Title: groEL (Chaperonin GroEL, chloroplastic) in Phaeodactylum tricornutum [A0T0H6]

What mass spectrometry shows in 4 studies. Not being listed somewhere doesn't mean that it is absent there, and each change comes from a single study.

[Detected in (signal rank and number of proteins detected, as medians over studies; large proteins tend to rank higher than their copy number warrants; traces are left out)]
cultured cells (Phaeodactylum tricornutum with Rhodophyticola sp.): no. 85 of 4600 (1 study)
cultured cells (Phaeodactylum tricornutum with Marinobacter sp.): no. 88 of 4300 (1 study)
cultured cells: no. 120 of 3100 (4 studies, 42 to 770)